## At4g28300 Formin-like protein (DUF1421), Arabidopsis thaliana

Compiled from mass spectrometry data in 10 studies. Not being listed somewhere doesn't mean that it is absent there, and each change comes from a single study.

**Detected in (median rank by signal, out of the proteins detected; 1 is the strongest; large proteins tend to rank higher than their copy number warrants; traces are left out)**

• rosette	no. 1000 of 1600 (1 study)
• seedling	no. 2400 of 6300 (3 studies, 840 to 3800)
• leaf	no. 2100 of 3600 (2 studies, 1600 to 2600)
• leaf epidermis (Arabidopsis thaliana with Fusarium graminearum)	no. 2400 of 3600 (1 study)

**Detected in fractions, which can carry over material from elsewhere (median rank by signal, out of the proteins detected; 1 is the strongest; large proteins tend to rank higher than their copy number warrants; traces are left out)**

• seed, polysomes	no. 1100 of 5300 (1 study)

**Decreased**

• nitrogen starvation vs control with nitrogen, in atg8 nine-gene mutant — Arabidopsis thaliana plants — 11-fold (n=4)

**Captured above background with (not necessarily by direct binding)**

• CASP1-TurboID vs plasma membrane TurboID (SYP122) — streptavidin pull-downs from roots of Arabidopsis thaliana seedlings fed biotin — 6.5-fold (n=3)